Gallus gallus COL6A3 – Collagen alpha-3(VI) chain

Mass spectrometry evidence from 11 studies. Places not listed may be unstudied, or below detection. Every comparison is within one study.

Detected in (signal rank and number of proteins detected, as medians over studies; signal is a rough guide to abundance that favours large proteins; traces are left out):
* bursa of Fabricius (Gallus gallus with Reticuloendotheliosis virus): rank 47 of 5600 (1 study)
* embryonic fibroblasts: rank 68 of 2300 (1 study)
* breast muscle: rank 95 of 840 (2 studies, 84 to 110)
* blood plasma: rank 120 of 660 (1 study)
* liver: rank 1300 of 5300 (1 study)
* skeletal muscle: rank 580 of 1000 (1 study)
* brain: rank 2900 of 6300 (1 study)
* chondrogenic micromass culture: rank 3100 of 5900 (1 study)

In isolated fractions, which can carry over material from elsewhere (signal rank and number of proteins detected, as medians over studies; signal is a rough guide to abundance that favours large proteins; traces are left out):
* pectoralis major muscle, sarcoplasmic reticulum: rank 140 of 1700 (1 study)

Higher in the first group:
* day 15 vs day 1 of chondrogenic culture, in chondrogenic micromass cultures from chicken embryonic limb bud chondroprogenitor cells: 11x (n=3)
* day 6 vs day 1 of chondrogenic culture, in chondrogenic micromass cultures from chicken embryonic limb bud chondroprogenitor cells: 7x (n=3)

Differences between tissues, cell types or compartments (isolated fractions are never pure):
* migrasomes (collagen) vs cell body, in Gallus gallus embryo cells: 2.5x higher (n=3)
* migrasomes (trypsin) vs cell body, in Gallus gallus embryo cells: 2.9x higher (n=2)